MORC family CW-type zinc finger 2 (Morc2), Rattus norvegicus [A0A0G2JWF7]

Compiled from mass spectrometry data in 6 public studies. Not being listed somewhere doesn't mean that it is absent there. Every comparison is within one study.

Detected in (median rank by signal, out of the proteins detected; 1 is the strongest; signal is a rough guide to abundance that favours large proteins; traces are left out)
  heart primordium	rank 2000 of 7200 (1 study)
  R28 cells	rank 1500 of 4200 (1 study)
  primitive heart tube	rank 2500 of 7100 (1 study)
  INS-1 cells	rank 2200 of 5000 (1 study)
  INS-1E cells	rank 3600 of 10000 (1 study)
  cultured neuronal cells	rank 4000 of 6300 (1 study)

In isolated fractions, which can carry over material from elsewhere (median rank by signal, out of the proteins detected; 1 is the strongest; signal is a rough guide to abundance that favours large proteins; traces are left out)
  INS-1E cells, membranes	rank 1600 of 9300 (1 study)

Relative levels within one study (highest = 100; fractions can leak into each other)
  fractions of INS-1E cells: membranes 100, whole 32, nucleus 17, cytoplasm 6

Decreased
  3 days of differentiation vs undifferentiated myoblasts — membrane-enriched fraction of rat L6 myoblast cell line differentiated into myotubes — 1.4x (n=3)
  7-day myotubes vs undifferentiated myoblasts — membrane-enriched fraction of rat L6 myoblast cell line differentiated into myotubes — 1.3x (n=3)

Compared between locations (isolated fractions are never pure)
  cytoplasm vs total lysate — Rattus norvegicus INS-1E cells — 8.2x lower (n=3)
  membrane fraction vs total lysate — Rattus norvegicus INS-1E cells — 2.5x higher (n=3)
  nucleus vs total lysate — Rattus norvegicus INS-1E cells — 1.8x lower (n=3)